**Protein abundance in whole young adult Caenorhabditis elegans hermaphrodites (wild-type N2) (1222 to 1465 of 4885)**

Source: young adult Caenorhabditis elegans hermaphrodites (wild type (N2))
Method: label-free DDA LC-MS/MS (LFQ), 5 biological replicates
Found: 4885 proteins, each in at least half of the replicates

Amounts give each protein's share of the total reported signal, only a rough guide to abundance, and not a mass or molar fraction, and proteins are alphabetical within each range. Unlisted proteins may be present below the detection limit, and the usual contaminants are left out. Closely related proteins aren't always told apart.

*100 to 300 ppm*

| gene name | name |
| --- | --- |
| 4D656 | Endoplasmic reticulum transmembrane protein |
| aak-2 | 5'-AMP-activated protein kinase catalytic subunit alpha-2 |
| acdh-7 | Acyl CoA DeHydrogenase |
| acds-10 | ACaD (ACAD, acyl-CoA Dehydrogenase) Sequence homolog |
| ath-1 | Abhydrolase_2 domain-containing protein |
| ben-1 | Tubulin beta chain |
| C07A12.7 | GAT domain-containing protein |
| C11D2.7 | PUA domain-containing protein |
| cap-1 | F-actin-capping protein subunit alpha |
| catp-8 | Probable manganese-transporting ATPase catp-8 |
| cbl-1 | Cystathionine Beta Lyase |
| CELE_D1086.10 | Salivary glue protein Sgs-3-like |
| CELE_E04F6.8 | Cuticle protein |
| CELE_F12E12.11 | DeHydrogenases, Short chain |
| CELE_F28B3.10 | Chloride channel protein CLC-d |
| CELE_F32D8.12 | FAD-binding PCMH-type domain-containing protein |
| CELE_F46G10.1 | BTB domain-containing protein |
| CELE_F49E2.2 | SH3 domain-containing protein |
| CELE_F53F1.3 | Aldo_ket_red domain-containing protein |
| CELE_F57C2.5 | Str_synth domain-containing protein |
| CELE_F57F5.1 | Pept_C1 domain-containing protein |
| CELE_K11D12.7 | BPTI/Kunitz inhibitor domain-containing protein |
| CELE_R151.2 | Pribosyltran_N domain-containing protein |
| CELE_T28D6.6 | OBG-type G domain-containing protein |
| CELE_Y37A1B.5 | Methanethiol oxidase |
| CELE_Y39A1A.3 | Sjogren's syndrome/scleroderma autoantigen 1 (Autoantigen p27) |
| CELE_Y47G6A.22 | DeHydrogenases, Short chain |
| CELE_Y56A3A.19 | Acyl carrier protein |
| CELE_Y57A10A.27 | Armadillo repeat-containing protein 4 |
| cest-25 | COesterase domain-containing protein |
| col-133 | Col_cuticle_N domain-containing protein |
| col-71 | Cuticle collagen 71 |
| coq-5 | 2-methoxy-6-polyprenyl-1,4-benzoquinol methylase, mitochondrial |
| cpt-1 | Carnitine Palmitoyl Transferase |
| cyn-3 | Peptidyl-prolyl cis-trans isomerase 3 |
| dbn-1 | DreBriN 1/DreBriN-like (Where Drebrin is from Developmentally REgulated BRaIN protein) family homolog |
| dhrs-4 | Dehydrogenase/reductase SDR family member 4 |
| dhs-14 | DeHydrogenases, Short chain |
| drp-1 | Dynamin-1-like protein drp-1 |
| edc-4 | FHA domain-containing protein |
| egal-1 | Egalitarian protein homolog |
| F26E4.3 | Uncharacterized peptidase C1-like protein F26E4.3 |
| F45G2.8 | Mitochondrial import inner membrane translocase subunit tim-16 |
| F55F8.3 | Periodic tryptophan protein 2 homolog |
| famh-136 | FAM161 homolog famh-136 |
| fkb-1 | Peptidylprolyl isomerase (EC 5.2.1.8) |
| glrx-22 | Glutaredoxin domain-containing protein |
| gop-3 | SAM50-like protein gop-3 |
| gpd-4/gpd-1 | Glyceraldehyde-3-phosphate dehydrogenase 4 |
| gpx-5 | Glutathione peroxidase |
| ife-2 | Eukaryotic translation initiation factor 4E-2 |
| kdp-1 | KASH (Klarsicht/ANC-1/Syne Homology) Domain Protein |
| lbp-1 | Fatty acid-binding protein homolog 1 |
| let-268 | Multifunctional procollagen lysine hydroxylase and glycosyltransferase |
| mans-2 | Mannosyl-oligosaccharide 1,2-alpha-mannosidase mans-2 |
| mog-2 | Probable U2 small nuclear ribonucleoprotein A' |
| mpk-1 | Mitogen-activated protein kinase mpk-1 |
| mrps-35 | MRP-S28 domain-containing protein |
| nfs-1 | Aminotran_5 domain-containing protein |
| nol-6 | Nucleolar protein 6 |
| npp-8 | Nuclear Pore complex Protein |
| pcp-2 | Prolyl Carboxy Peptidase like |
| pges-2 | ProstaGlandin E Synthase homolog |
| pqn-27 | Prion-like-(Q/N-rich)-domain-bearing protein |
| pqn-87 | MATH domain-containing protein |
| rab-10 | Ras-related protein Rab-10 |
| rig-3 | Neuronal immunoglobulin domain-containing protein rig-3 |
| rpac-40 | RPOLD domain-containing protein |
| rpb-2 | DNA-directed RNA polymerase II subunit RPB2 |
| rpn-12 | 26S proteasome non-ATPase regulatory subunit 8 |
| rpoa-1 | DNA-directed RNA polymerase subunit (EC 2.7.7.6) |
| rskn-2 | Putative ribosomal protein S6 kinase alpha-2 |
| rsp-6 | Probable splicing factor, arginine/serine-rich 6 |
| tag-18 | Uncharacterized protein |
| tmem-131 | Transmembrane protein 131 homolog |
| tomm-20 | Mitochondrial import receptor subunit TOM20 homolog |
| unc-68 | Ryanodine receptor |
| wago-1 | Argonaute protein wago-1 |
| wah-1 | Worm AIF (Apoptosis inducing factor) Homolog |
| Y92H12BR.3 | Uncharacterized protein Y92H12BR.3 |
| ZK1320.2 | Uncharacterized protein ZK1320.2 |

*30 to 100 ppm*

| gene | name |
| --- | --- |
| aakg-1 | AMP-Activated protein Kinase Gamma subunit |
| abts-1 | Anion exchange protein |
| acly-2 | ATP-citrate synthase (EC 2.3.3.8) (ATP-citrate (pro-S-)-lyase) (Citrate cleavage enzyme) |
| adr-1 | A-to-I RNA editing regulator adr-1 |
| agxt-1 | Serine--pyruvate aminotransferase (EC 2.6.1.44) (EC 2.6.1.51) (Alanine--glyoxylate aminotransferase) |
| alh-7 | Aldedh domain-containing protein |
| aqp-1 | AQuaPorin or aquaglyceroporin related |
| argk-1 | ARGinine Kinase |
| asns-2 | Glutamine amidotransferase type-2 domain-containing protein |
| atic-1 | MGS domain-containing protein |
| B0228.7 | S-methyl-5'-thioadenosine phosphorylase |
| B0238.11 | HMG box domain-containing protein |
| bpnt-1 | 3'(2'), 5'-BisPhosphate NucleoTidase 1 homolog |
| C01B10.11 | DUF7596 domain-containing protein |
| C01G10.9 | Methylthioribose-1-phosphate isomerase |
| C02F5.3 | Uncharacterized GTP-binding protein C02F5.3 |
| C17F4.7 | MD-2-related lipid-recognition domain-containing protein |
| C29F7.3 | UMP-CMP kinase 1 |
| C32E8.9 | Ethylmalonyl-CoA decarboxylase |
| C43E11.9 | 60S ribosome subunit biogenesis protein NIP7 homolog |
| C45B2.1 | Neuropeptide-Like Protein |
| C45B2.2 | Neuropeptide-Like Protein |
| C56A3.5 | Leucine-rich repeat-containing protein |
| cchl-1 | Probable holocytochrome-c-type synthase |
| cdkr-3 | CDK5RAP3 protein homolog |
| cec-1 | Chromo domain-containing protein cec-1 |
| CELE_D2030.2 | ATP-dependent Clp protease ATP-binding subunit clpX-like, mitochondrial |
| CELE_E01A2.1 | Aldo_ket_red domain-containing protein |
| CELE_F20G2.2 | DeHydrogenases, Short chain |
| CELE_F35G12.12 | 26S proteasome non-ATPase regulatory subunit 5 |
| CELE_F39H2.3 | GCV_T domain-containing protein |
| CELE_F40E10.5 | DUF148 domain-containing protein |
| CELE_F42G8.10 | NADH dehydrogenase [ubiquinone] 1 beta subcomplex subunit 11, mitochondrial |
| CELE_F49E2.5 | Nucleolar protein 16 |
| CELE_F55F8.2 | ATP-dependent RNA helicase |
| CELE_H06I04.3 | Putative rRNA methyltransferase (EC 2.1.1.-) (2'-O-ribose RNA methyltransferase SPB1 homolog) |
| CELE_K09E2.3 | DUF1513 domain-containing protein |
| CELE_M03F8.3 | Pre-mRNA-splicing factor Syf1/CRNKL1-like C-terminal HAT-repeats domain-containing protein |
| CELE_R02F2.9 | RF_PROK_I domain-containing protein |
| CELE_R10H10.3 | CUB domain-containing protein |
| CELE_T09B4.5 | Uncharacterized protein |
| CELE_T12D8.5 | Secreted protein |
| CELE_T24E12.5 | Regulator of Cold-induced Diapause |
| CELE_VF13D12L.3 | Malate dehydrogenase |
| CELE_Y25C1A.13 | Delta(3,5)-Delta(2,4)-dienoyl-CoA isomerase, mitochondrial |
| CELE_Y38E10A.22 | Armadillo-type protein |
| CELE_Y51H1A.3 | NADH dehydrogenase [ubiquinone] 1 beta subcomplex subunit 8, mitochondrial |
| CELE_Y53C12B.1 | WD_REPEATS_REGION domain-containing protein |
| CELE_Y59A8B.8 | Gamma-soluble NSF attachment protein |
| CELE_Y62E10A.6 | NADPH:adrenodoxin oxidoreductase, mitochondrial (EC 1.18.1.6) |
| CELE_Y71G12B.10 | Pyruvate carboxyltransferase domain-containing protein |
| clec-180 | C-type lectin domain-containing protein 180 |
| cls-1 | Protein CLASP-1 |
| col-14 | Cuticle collagen 14 |
| cox-6c | COX6C domain-containing protein |
| cpna-2 | Copine family protein 2 |
| csn-3 | COP9 signalosome complex subunit 3 |
| ctg-2 | CRAL/TRIO and GOLD domain containing |
| cth-1 | CystaTHionine gamma lyase |
| cul-3 | Cullin-3 |
| cysl-3 | Cysteine synthase 3 |
| czw-1 | Centromere/kinetochore protein zw10 homolog |
| ddb-1 | DNA damage-binding protein 1 |
| ddl-3 | Daf-16-Dependent Longevity (WT but not daf-16 lifespan increased) |
| ddx-27 | DEAD boX helicase homolog |
| dhs-24 | DeHydrogenases, Short chain |
| djr-1.1 | Glutathione-independent glyoxalase DJR-1.1 |
| dnj-7 | DNaJ domain (Prokaryotic heat shock protein) |
| dys-1 | Dystrophin-1 |
| ech-2 | Enoyl-CoA Hydratase |
| ech-7 | Enoyl-CoA Hydratase |
| eif-6 | Eukaryotic translation initiation factor 6 |
| F23B12.7 | Uncharacterized protein F23B12.7 |
| F56F10.1 | Putative serine protease F56F10.1 |
| F58F12.1 | ATP synthase subunit delta, mitochondrial |
| fbxa-72 | FTH domain-containing protein |
| gba-1 | Putative glucosylceramidase 1 |
| gly-7 | Probable N-acetylgalactosaminyltransferase 7 |
| gly-8 | Probable N-acetylgalactosaminyltransferase 8 |
| gpc-2 | G protein gamma domain-containing protein (Heterotrimeric G protein gamma subunit 2) |
| grd-3 | Ground-like domain-containing protein |
| gsp-1 | Serine/threonine-protein phosphatase PP1-alpha |
| gst-28 | Glutathione S-Transferase |
| gst-4 | Glutathione S-transferase 4 |
| haf-6 | HAlF transporter (PGP related) |
| haf-9 | ABC transmembrane type-1 domain-containing protein |
| hmp-1 | Alpha-catenin-like protein hmp-1 |
| hrpu-2 | Heterogeneous nuclear RibonucleoProtein U |
| htz-1 | Histone H2A.V |
| hum-5 | Heavy chain, Unconventional Myosin (Myosin IA) |
| hum-8 | Myosin motor domain-containing protein |
| idhg-2 | Isocitrate dehydrogenase |
| itx-1 | InTestinal NeureXin-like |
| jmjc-1 | Bifunctional lysine-specific demethylase and histidyl-hydroxylase NO66 |
| kcc-1 | K+/Cl-Cotransporter |
| kin-1 | cAMP-dependent protein kinase catalytic subunit |
| lec-12 | Galectin |
| let-711 | CCR4-NOT transcription complex subunit let-711 |
| lgg-1 | Protein lgg-1 |
| lron-7 | LRRCT domain-containing protein |
| mif-2 | MIF-like protein mif-2 |
| mlt-8 | Uncharacterized protein |
| mop-25.2 | MO25-like protein 2 |
| mppb-1 | Mitochondrial-processing peptidase subunit beta |
| mpst-1 | Putative thiosulfate sulfurtransferase mpst-1 |
| mrpl-11 | Large ribosomal subunit protein uL11m |
| mrpl-12 | Mitochondrial Ribosomal Protein, Large |
| mrpl-15 | Ribosomal_L18e/L15P domain-containing protein |
| mrpl-28 | Mitochondrial Ribosomal Protein, Large |
| mrpl-37 | Mitochondrial Ribosomal Protein, Large |
| mrpl-9 | RIBOSOMAL_L9 domain-containing protein |
| mrps-30 | Mitochondrial Ribosomal Protein, Small |
| myo-6 | Myosin motor domain-containing protein |
| ncbp-1 | Nuclear cap-binding protein subunit 1 |
| nduf-7 | Probable NADH dehydrogenase [ubiquinone] iron-sulfur protein 7, mitochondrial |
| nep-1 | Neprilysin-1 |
| npp-13 | Nuclear pore protein |
| npp-6 | Nuclear Pore complex Protein |
| nud-1 | CS domain-containing protein (NUD-1) |
| par-1 | Serine/threonine-protein kinase par-1 |
| parn-2 | PARN (Poly(A)-specific RiboNuclease) homolog |
| pbo-1 | EF-hand domain-containing protein |
| pcp-1 | Putative serine protease pcp-1 |
| pgp-2 | ABC transporter PGP-2 (p-GlycoProtein related) |
| plc-4 | Phosphoinositide phospholipase C (EC 3.1.4.11) |
| poml-3 | PON (Paraoxonase) and MEC-6 Like |
| ppw-1 | Piwi-like protein |
| prg-1 | Piwi-like protein |
| ran-4 | Probable nuclear transport factor 2 |
| rde-12 | DEAD-box ATP-dependent RNA helicase rde-12 |
| rnst-2 | Ribonuclease T2 protein rnst-2 |
| rpia-1 | Probable-ribose 5-phosphate isomerase |
| sec-22 | Yeast SEC homolog |
| skih-2 | SKI (Yeast SuperKIller) Helicase homolog |
| sly-1 | SLY1 homolog |
| snx-3 | PX domain-containing protein |
| spcs-3 | Signal peptidase complex subunit 3 |
| spp-13 | Saposin B-type domain-containing protein |
| sptl-2 | Serine palmitoyltransferase 2 |
| stl-1 | Stomatin-like protein stl-1 |
| syf-1 | SYF pre-mRNA splicing factor homolog |
| tag-151 | Pre-rRNA-processing protein TSR1 homolog |
| tank-1 | Poly [ADP-ribose] polymerase tankyrase |
| tax-6 | Serine/threonine-protein phosphatase 2B catalytic subunit |
| tdo-2 | Tryptophan 2,3-dioxygenase |
| tppp-1 | Tubulin polymerization-promoting protein homolog |
| trd-1 | Tetratricopeptide repeat-containing protein trd-1 |
| twf-2 | TWinFilin actin binding protein homolog |
| ubc-7 | Probable ubiquitin-conjugating enzyme E2 7 |
| ubxn-2 | UBX domain-containing protein 2 |
| uev-1 | Ubiquitin-conjugating enzyme E2 variant 1 |
| ufl-1 | E3 UFM1-protein ligase 1 homolog |
| ugt-12 | UDP-GlucuronosylTransferase |
| ugt-16 | UDP-glucuronosyltransferase (EC 2.4.1.17) |
| ugt-49 | UDP-glucuronosyltransferase (EC 2.4.1.17) |
| unc-132 | AAA_28 domain-containing protein |
| unc-18 | Acetylcholine regulator unc-18 |
| utp-20 | DRIM domain-containing protein |
| Y43F8C.13 | Nucleoside hydrolase |
| Y57G11C.3 | Putative 6-phosphogluconolactonase |
| Y92H12BL.1 | Threonylcarbamoyladenosine tRNA methylthiotransferase |
| ZC412.3 | Uncharacterized protein ZC412.3 |
| ZK1127.4 | Protein BCCIP homolog |